ATP-dependent RNA helicase (DDX54), Gallus gallus

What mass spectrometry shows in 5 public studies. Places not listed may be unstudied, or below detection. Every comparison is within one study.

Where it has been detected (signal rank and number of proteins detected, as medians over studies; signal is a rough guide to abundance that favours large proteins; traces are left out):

- chondrogenic micromass culture: #1500 of 5900 (1 study)
- bursa of Fabricius (Gallus gallus with Reticuloendotheliosis virus): #1900 of 5600 (1 study)
- DT40 cells: #2100 of 5100 (2 studies, 1800 to 2400)
- midbrain: #2300 of 5800 (1 study)

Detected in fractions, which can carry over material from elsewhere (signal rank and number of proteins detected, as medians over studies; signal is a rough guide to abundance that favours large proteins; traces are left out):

- DT40 cells, chromatin: #730 of 4200 (1 study)

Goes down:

- chondrogenic micromass cultures from chicken embryonic limb bud chondroprogenitor cells; day 15 vs day 1 of chondrogenic culture: 2.4-fold (n=3)
- chondrogenic micromass cultures from chicken embryonic limb bud chondroprogenitor cells; day 6 vs day 1 of chondrogenic culture: 2-fold (n=3)